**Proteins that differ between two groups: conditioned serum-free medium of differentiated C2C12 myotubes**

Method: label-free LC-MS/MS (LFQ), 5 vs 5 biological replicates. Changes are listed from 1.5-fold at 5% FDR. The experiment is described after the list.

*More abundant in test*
Vegfa (Vascular endothelial growth factor A, long form): 26×, 5/5 agree, q=5e-05; Atp5if1 (ATPase inhibitor, mitochondrial): 5.7×, 5/5 agree, q=0.0007; Fgf21 (Fibroblast growth factor 21): 5.7×, 5/5 agree, q=2e-05; Cst6 (Cystatin E/M): 4×, 5/5 agree, q=0.001; Serpine1 (Plasminogen activator inhibitor 1): 3.9×, 5/5 agree, q=0.0002; Fbln5 (Fibulin-5): 3.9×, 5/5 agree, q=0.0003; Grn (Progranulin): 3.8×, 5/5 agree, q=4e-05; Csf1 (Macrophage colony-stimulating factor 1): 3.7×, 5/5 agree, q=0.002; Nbl1 (Neuroblastoma suppressor of tumorigenicity 1): 3.3×, 5/5 agree, q=0.01; Megf10 (Multiple epidermal growth factor-like domains protein 10): 3.2×, 5/5 agree, q=0.0007; Igfbp4 (Insulin-like growth factor-binding protein 4): 3.2×, 5/5 agree, q=0.0002; Ctsb (Cathepsin B): 3.2×, 5/5 agree, q=2e-05.
Ccn1 (CCN family member 1): 3.2×, 5/5 agree, q=0.005; Timp1 (Metalloproteinase inhibitor 1): 3×, 5/5 agree, q=7e-05; Axl (Tyrosine-protein kinase receptor UFO): 3×, 5/5 agree, q=0.006; Calu (Calumenin): 3×, 5/5 agree, q=0.0007; Adam9 (Disintegrin and metalloproteinase domain-containing protein 9): 3×, 5/5 agree, q=0.0003; Cst3 (Cystatin-C): 2.9×, 5/5 agree, q=4e-05; Txn2 (Thioredoxin, mitochondrial): 2.9×, 5/5 agree, q=0.03; Sod3 (Extracellular superoxide dismutase [Cu-Zn]): 2.8×, 5/5 agree, q=0.001; Tsku (Tsukushi): 2.8×, 5/5 agree, q=0.007; Oaf (Out at first protein homolog): 2.7×, 5/5 agree, q=0.0003; Pcsk9 (Proprotein convertase subtilisin/kexin type 9): 2.6×, 5/5 agree, q=0.0005; Efemp2 (EGF-containing fibulin-like extracellular matrix protein 2): 2.6×, 5/5 agree, q=0.0005.
Prcp (Lysosomal Pro-X carboxypeptidase): 2.6×, 5/5 agree, q=0.001; Atp6ap1 (V-type proton ATPase subunit S1): 2.5×, 5/5 agree, q=0.0003; Bgn (Biglycan): 2.5×, 5/5 agree, q=7e-05; Psap (Prosaposin): 2.5×, 5/5 agree, q=0.0001; B2m (Beta-2-microglobulin): 2.5×, 5/5 agree, q=5e-05; Tcn2 (Transcobalamin-2): 2.5×, 5/5 agree, q=0.002; Nfu1 (NFU1 iron-sulfur cluster scaffold homolog, mitochondrial): 2.5×, 5/5 agree, q=0.009; Ldlr (Low-density lipoprotein receptor): 2.4×, 5/5 agree, q=0.001; Fstl1 (Follistatin-related protein 1): 2.4×, 5/5 agree, q=0.0009; Clta (Clathrin light chain A): 2.4×, 5/5 agree, q=0.002; Nucb2 (Nucleobindin-2): 2.4×, 5/5 agree, q=0.002; Adamts4 (A disintegrin and metalloproteinase with thrombospondin motifs 4): 2.4×, 5/5 agree, q=0.001.
Prnp (Major prion protein): 2.4×, 5/5 agree, q=0.002; Rnaset2 (Ribonuclease T2): 2.4×, 5/5 agree, q=0.007; Nucb1 (Nucleobindin-1): 2.3×, 5/5 agree, q=4e-05; Nap1l1 (Nucleosome assembly protein 1-like 1): 2.3×, 2/2 agree, q=0.03; P10404 (MLV-related proviral Env polyprotein): 2.3×, 5/5 agree, q=0.005; Islr (Immunoglobulin superfamily containing leucine-rich repeat protein): 2.3×, 5/5 agree, q=0.0007; Cdh2 (Cadherin-2): 2.3×, 5/5 agree, q=0.01; Msln (Mesothelin): 2.3×, 5/5 agree, q=0.0003; Tnfrsf1a (Tumor necrosis factor receptor superfamily member 1A): 2.2×, 5/5 agree, q=0.03; Timp2 (Metalloproteinase inhibitor 2): 2.2×, 5/5 agree, q=0.007; Tnnc2 (Troponin C, skeletal muscle): 2.2×, 5/5 agree, q=0.003; Masp1 (Mannan-binding lectin serine protease 1): 2.2×, 5/5 agree, q=0.01.
Cpe (Carboxypeptidase E): 2.2×, 5/5 agree, q=0.0004; Lgmn (Legumain): 2.2×, 5/5 agree, q=0.03; Prdx3 (Thioredoxin-dependent peroxide reductase, mitochondrial): 2.2×, 5/5 agree, q=0.0005; Rbm3 (RNA-binding protein 3): 2.2×, 5/5 agree, q=0.004; Ext2 (Exostosin-2): 2.2×, 5/5 agree, q=0.007; Ssbp1 (Single-stranded DNA-binding protein, mitochondrial): 2.2×, 5/5 agree, q=0.03; Cgref1 (Cell growth regulator with EF hand domain protein 1): 2.2×, 5/5 agree, q=0.04; Lman2 (Vesicular integral-membrane protein VIP36): 2.1×, 5/5 agree, q=0.006; Pros1 (Vitamin K-dependent protein S): 2.1×, 5/5 agree, q=0.007; Rcn2 (Reticulocalbin-2): 2.1×, 5/5 agree, q=0.002; Atp6ap2 (Renin receptor): 2.1×, 5/5 agree, q=0.03; Cx3cl1 (Fractalkine): 2.1×, 5/5 agree, q=0.01.
Igf2 (Insulin-like growth factor 2): 2.1×, 5/5 agree, q=0.006; Myl4 (Myosin light chain 4): 2.1×, 5/5 agree, q=0.0003; Sparc (SPARC): 2.1×, 5/5 agree, q=0.009; Gm2a (Ganglioside GM2 activator): 2.1×, 5/5 agree, q=0.002; A2BFA6: 2.1×, 5/5 agree, q=0.0004; Sema7a (Semaphorin-7A): 2.1×, 5/5 agree, q=0.007; Btd (Biotinidase): 2×, 5/5 agree, q=0.01; Cnbp (CCHC-type zinc finger nucleic acid binding protein): 2×, 5/5 agree, q=0.005; Fhl3 (Four and a half LIM domains protein 3): 2×, 5/5 agree, q=0.03; Igfbp5 (Insulin-like growth factor-binding protein 5): 2×, 5/5 agree, q=0.0005; Gas1 (Growth arrest-specific protein 1): 2×, 5/5 agree, q=0.004; C1ra/C1rb (Complement C1r-A subcomponent): 2×, 5/5 agree, q=0.0008.
Man2b1 (Lysosomal alpha-mannosidase): 2×, 5/5 agree, q=0.007; Clstn1 (Calsyntenin-1): 2×, 5/5 agree, q=0.0004; Pltp (Phospholipid transfer protein): 2×, 5/5 agree, q=0.0008; C1qbp (Complement component 1 Q subcomponent-binding protein, mitochondrial): 2×, 5/5 agree, q=0.008; Cnpy2 (Protein canopy homolog 2): 2×, 5/5 agree, q=0.02; Myl1 (Myosin light chain 1/3, skeletal muscle isoform): 1.9×, 5/5 agree, q=0.0003; Mydgf (Myeloid-derived growth factor): 1.9×, 4/5 agree, q=0.04; Cpq (Carboxypeptidase Q): 1.9×, 5/5 agree, q=0.001; Ptprk (Receptor-type tyrosine-protein phosphatase kappa): 1.9×, 5/5 agree, q=0.02; Nid1 (Nidogen-1): 1.9×, 5/5 agree, q=0.0002; Manf (Mesencephalic astrocyte-derived neurotrophic factor): 1.9×, 5/5 agree, q=0.002; Npc2 (NPC intracellular cholesterol transporter 2): 1.9×, 5/5 agree, q=0.01.
Igfbp7 (Insulin-like growth factor-binding protein 7): 1.9×, 5/5 agree, q=0.0007; Ctsd (Cathepsin D): 1.9×, 5/5 agree, q=0.0004; Htra2 (Serine protease HTRA2, mitochondrial): 1.9×, 5/5 agree, q=0.002; Ggh (Gamma-glutamyl hydrolase): 1.9×, 5/5 agree, q=0.001; Cd109 (CD109 antigen): 1.9×, 5/5 agree, q=0.008; Serpinf1 (Pigment epithelium-derived factor): 1.8×, 5/5 agree, q=0.0004; Minpp1 (Multiple inositol polyphosphate phosphatase 1): 1.8×, 5/5 agree, q=0.05; Sdf4 (45 kDa calcium-binding protein): 1.8×, 5/5 agree, q=0.0007; Tnnc1 (Troponin C, slow skeletal and cardiac muscles): 1.8×, 5/5 agree, q=0.002; Hspa13 (Heat shock 70 kDa protein 13): 1.8×, 5/5 agree, q=0.001; Pam (Peptidyl-glycine alpha-amidating monooxygenase): 1.8×, 5/5 agree, q=0.01; Txn (Thioredoxin): 1.8×, 5/5 agree, q=0.008.
Tpp1 (Tripeptidyl-peptidase 1): 1.8×, 5/5 agree, q=0.003; Spock2 (Testican-2): 1.8×, 5/5 agree, q=0.009; Klhl41 (Kelch-like protein 41): 1.8×, 5/5 agree, q=0.0008; Cdh13 (Cadherin-13): 1.8×, 5/5 agree, q=0.004; Hypk (Huntingtin-interacting protein K): 1.8×, 5/5 agree, q=0.04; Col5a3 (Collagen type V alpha 3 chain): 1.8×, 4/5 agree, q=0.03; Scpep1 (Retinoid-inducible serine carboxypeptidase): 1.8×, 5/5 agree, q=0.002; Stmn1 (Stathmin): 1.8×, 5/5 agree, q=0.02; Fstl3 (Follistatin-related protein 3): 1.7×, 5/5 agree, q=0.009; Cdh11 (Cadherin-11): 1.7×, 3/3 agree, q=0.007; Itm2b (Integral membrane protein 2B): 1.7×, 5/5 agree, q=0.03; Sync (Syncoilin): 1.7×, 5/5 agree, q=0.002.
Txndc5 (Thioredoxin domain-containing protein 5): 1.7×, 5/5 agree, q=0.02; Cp (Ceruloplasmin): 1.7×, 5/5 agree, q=0.005; Fabp3 (Fatty acid-binding protein, heart): 1.7×, 5/5 agree, q=0.01; Fst (Follistatin): 1.7×, 5/5 agree, q=0.007; C1qtnf3 (Complement C1q tumor necrosis factor-related protein 3): 1.7×, 5/5 agree, q=0.03; Plau (Urokinase-type plasminogen activator): 1.7×, 5/5 agree, q=0.002; Acp6 (Lysophosphatidic acid phosphatase type 6): 1.7×, 5/5 agree, q=0.02; Ppt1 (Palmitoyl-protein thioesterase 1): 1.7×, 5/5 agree, q=0.004; Igfbp2 (Insulin-like growth factor-binding protein 2): 1.7×, 5/5 agree, q=0.002; Asah1 (Acid ceramidase): 1.7×, 5/5 agree, q=0.0008; Tpm1 (Tropomyosin alpha-1 chain): 1.7×, 5/5 agree, q=0.0004; Myl11 (Myosin regulatory light chain 11): 1.7×, 5/5 agree, q=0.005.
Mb (Myoglobin): 1.6×, 5/5 agree, q=0.02; Ogdh (2-oxoglutarate dehydrogenase complex component E1): 1.6×, 5/5 agree, q=0.02; Ctsa (Lysosomal protective protein): 1.6×, 5/5 agree, q=0.002; Hexa (Beta-hexosaminidase subunit alpha): 1.6×, 5/5 agree, q=0.007; Dag1 (Dystroglycan 1): 1.6×, 5/5 agree, q=0.002; Rpl38 (Large ribosomal subunit protein eL38): 1.6×, 5/5 agree, q=0.03; Nme1 (Nucleoside diphosphate kinase A): 1.6×, 5/5 agree, q=0.01; Fkbp10 (Peptidyl-prolyl cis-trans isomerase FKBP10): 1.6×, 5/5 agree, q=0.03; Fam20c (Extracellular serine/threonine protein kinase FAM20C): 1.6×, 5/5 agree, q=0.05; Mif (Macrophage migration inhibitory factor): 1.6×, 5/5 agree, q=0.01; Cycs (Cytochrome c, somatic): 1.6×, 5/5 agree, q=0.03; Sh3bgrl3 (SH3 domain-binding glutamic acid-rich-like protein 3): 1.6×, 5/5 agree, q=0.03.
Nenf (Neudesin): 1.6×, 5/5 agree, q=0.04; Apobec2 (C->U-editing enzyme APOBEC-2): 1.5×, 5/5 agree, q=0.03; Igfbp6 (Insulin-like growth factor-binding protein 6): 1.5×, 5/5 agree, q=0.01; Actn3 (Alpha-actinin-3): 1.5×, 5/5 agree, q=0.0006; Tpm2 (Tropomyosin beta chain): 1.5×, 5/5 agree, q=0.002; Nrp2 (Neuropilin-2): 1.5×, 5/5 agree, q=0.01.

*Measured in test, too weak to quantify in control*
Eda2r (Tumor necrosis factor receptor superfamily member 27): 4/5 replicates.

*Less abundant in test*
Tmsb10 (Thymosin beta-10): 5×, 5/5 agree, q=0.0001; Tmsb4x (Thymosin beta-4): 3.2×, 5/5 agree, q=0.0007; Rhoc (Rho-related GTP-binding protein RhoC): 3×, 4/4 agree, q=0.03; Cadm4 (Cell adhesion molecule 4): 3×, 2/2 agree, q=0.02; Sorcs2 (VPS10 domain-containing receptor SorCS2): 2.5×, 4/4 agree, q=0.0005; Adh7 (All-trans-retinol dehydrogenase [NAD(+)] ADH7): 2.5×, 5/5 agree, q=0.002; Basp1 (Brain acid soluble protein 1): 2.4×, 5/5 agree, q=0.001; D1Pas1/Ddx3x (Putative ATP-dependent RNA helicase Pl10): 2.3×, 5/5 agree, q=0.0003; Epb41l2 (Band 4.1-like protein 2): 2.2×, 5/5 agree, q=0.001; Gsta2/Gsta1 (Glutathione S-transferase A2): 2.2×, 5/5 agree, q=0.0005; Gsta4 (Glutathione S-transferase A4): 2.1×, 5/5 agree, q=4e-05; Anp32a/Anp32c (Acidic leucine-rich nuclear phosphoprotein 32 family member A): 2.1×, 5/5 agree, q=0.003; Aldh3a1 (Aldehyde dehydrogenase, dimeric NADP-preferring): 2×, 5/5 agree, q=0.0003; Dpysl3 (Dihydropyrimidinase-related protein 3): 2×, 5/5 agree, q=0.001; Idh1 (Isocitrate dehydrogenase [NADP] cytoplasmic): 2×, 5/5 agree, q=0.0001; Tagln2 (Transgelin-2): 1.9×, 5/5 agree, q=0.002; Ube2i (SUMO-conjugating enzyme UBC9): 1.9×, 5/5 agree, q=0.01; G6pdx/G6pd2 (Glucose-6-phosphate 1-dehydrogenase X): 1.9×, 4/4 agree, q=0.03; Gys1 (Glycogen [starch] synthase, muscle): 1.9×, 5/5 agree, q=0.01; Gstm1 (Glutathione S-transferase Mu 1): 1.8×, 5/5 agree, q=0.002; Nrdc (Nardilysin): 1.8×, 3/3 agree, q=0.03; Slc44a2 (Choline transporter-like protein 2): 1.8×, 5/5 agree, q=0.03; Sh3bgrl (Adapter Sh3bgrl): 1.8×, 5/5 agree, q=0.03; Rab5c (Ras-related protein Rab-5C): 1.8×, 4/4 agree, q=0.02; Dpysl2 (Dihydropyrimidinase-related protein 2): 1.8×, 5/5 agree, q=0.002; Fscn1 (Fascin): 1.8×, 5/5 agree, q=0.002; Ufc1 (Ubiquitin-fold modifier-conjugating enzyme 1): 1.7×, 3/3 agree, q=0.02.
Ca13 (Carbonic anhydrase 13): 1.7×, 4/4 agree, q=0.006; Cilp (Cartilage intermediate layer protein 1): 1.7×, 5/5 agree, q=0.002; Hmgb1 (High mobility group protein B1): 1.7×, 5/5 agree, q=0.04; Pgk1 (Phosphoglycerate kinase 1): 1.7×, 5/5 agree, q=0.0007; St13 (Hsc70-interacting protein): 1.7×, 5/5 agree, q=0.03; Raly (RNA-binding protein Raly): 1.7×, 4/4 agree, q=0.01; Cfl1 (Cofilin-1): 1.6×, 5/5 agree, q=0.002; Rpl35a (Large ribosomal subunit protein eL33): 1.6×, 5/5 agree, q=0.01; Eif1ax/Eif1a (Eukaryotic translation initiation factor 1A, X-chromosomal): 1.6×, 4/4 agree, q=0.03; Elob (Elongin-B): 1.6×, 4/5 agree, q=0.04; Hnrnpk (Heterogeneous nuclear ribonucleoprotein K): 1.6×, 5/5 agree, q=0.02; Sumo2 (Small ubiquitin-related modifier 2): 1.6×, 3/3 agree, q=0.05; Coro1b (Coronin-1B): 1.6×, 5/5 agree, q=0.03; Eif3b (Eukaryotic translation initiation factor 3 subunit B): 1.6×, 5/5 agree, q=0.002; Eno1 (Alpha-enolase): 1.6×, 5/5 agree, q=0.0005; Eif3c (Eukaryotic translation initiation factor 3 subunit C): 1.6×, 5/5 agree, q=0.02; Tpi1 (Triosephosphate isomerase): 1.6×, 5/5 agree, q=0.006; Hmgn2 (Non-histone chromosomal protein HMG-17): 1.6×, 5/5 agree, q=0.03; Isyna1 (Inositol-3-phosphate synthase 1): 1.6×, 4/4 agree, q=0.03; Set (Protein SET): 1.6×, 5/5 agree, q=0.01; Tkt (Transketolase): 1.6×, 5/5 agree, q=0.02; Septin7 (Septin-7): 1.6×, 5/5 agree, q=0.007; Khdrbs1 (KH domain-containing, RNA-binding, signal transduction-associated protein 1): 1.6×, 5/5 agree, q=0.01; Srsf2 (Serine/arginine-rich splicing factor 2): 1.6×, 5/5 agree, q=0.003; Rps25 (Small ribosomal subunit protein eS25): 1.6×, 5/5 agree, q=0.003; Nudc (Nuclear migration protein nudC): 1.6×, 5/5 agree, q=0.01; Hspa1a/Hspa1b (Heat shock 70 kDa protein 1A): 1.6×, 5/5 agree, q=0.03.
Me1 (NADP-dependent malic enzyme): 1.6×, 5/5 agree, q=0.02; Septin9 (Septin-9): 1.6×, 5/5 agree, q=0.01; Dhx9 (ATP-dependent RNA helicase A): 1.5×, 5/5 agree, q=0.009; Eif3a (Eukaryotic translation initiation factor 3 subunit A): 1.5×, 5/5 agree, q=0.004; Hdhd2 (Haloacid dehalogenase-like hydrolase domain-containing protein 2): 1.5×, 5/5 agree, q=0.03; Farsb (Phenylalanine--tRNA ligase beta subunit): 1.5×, 5/5 agree, q=0.01; Rpl35 (Large ribosomal subunit protein uL29): 1.5×, 5/5 agree, q=0.04; Rpl13 (Large ribosomal subunit protein eL13): 1.5×, 5/5 agree, q=0.007; Flnb (Filamin-B): 1.5×, 5/5 agree, q=0.005; Flna (Filamin-A): 1.5×, 5/5 agree, q=0.006; Hrc (Histidine-rich Ca2+ binding protein): 1.5×, 5/5 agree, q=0.01; Marcks (Myristoylated alanine-rich C-kinase substrate): 1.5×, 5/5 agree, q=0.009; Akr1a1 (Aldo-keto reductase family 1 member A1): 1.5×, 5/5 agree, q=0.02; Anxa1 (Annexin A1): 1.5×, 5/5 agree, q=0.01; Ptgr1 (Prostaglandin reductase 1): 1.5×, 5/5 agree, q=0.007; Txnrd1 (Thioredoxin reductase 1, cytoplasmic): 1.5×, 5/5 agree, q=0.04.

The comparison: insulin (10 nM, 6 h) vs untreated. Differentiated mouse C2C12 myotubes in serum-free medium were treated with 10 nM insulin or left untreated for 6 hours, and proteins in the conditioned medium were compared. Insulin signals through its receptor, the PI3K–AKT and mTOR pathways to stimulate glucose uptake, protein synthesis and growth. Because the cells had been serum-deprived, insulin also acts as a growth-factor stimulus.

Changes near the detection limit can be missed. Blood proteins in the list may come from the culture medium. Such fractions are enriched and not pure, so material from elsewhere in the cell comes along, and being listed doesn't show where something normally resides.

VEGF-A rises most strongly, followed by a set of secreted proteins including FGF21, PAI-1 (Serpine1), CSF1, progranulin, IGFBP4, cystatin C and TIMP1. Proteins that fall are mostly cytosolic, such as thymosin beta-4 and beta-10, glutathione S-transferases, IDH1 and G6PD, which may reflect less release of intracellular content rather than altered secretion.